Pleurotus ostreatus PLEOSDRAFT_1111258 – 40S ribosomal protein S29

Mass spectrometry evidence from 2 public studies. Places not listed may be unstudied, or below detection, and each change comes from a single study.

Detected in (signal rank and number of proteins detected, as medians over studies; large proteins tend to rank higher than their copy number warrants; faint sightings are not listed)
cultured cells | rank 30 of 3500 (2 studies, 24 to 35)

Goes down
xylose only vs glucose only as carbon source, in Pleurotus ostreatus mycelium grown in submerged culture: 1.6-fold (n=2)
70% glucose/30% xylose vs glucose only as carbon source, in Pleurotus ostreatus mycelium grown in submerged culture: 1.5-fold (n=2)
30% glucose/70% xylose vs glucose only as carbon source, in Pleurotus ostreatus mycelium grown in submerged culture: 1.8-fold (n=2)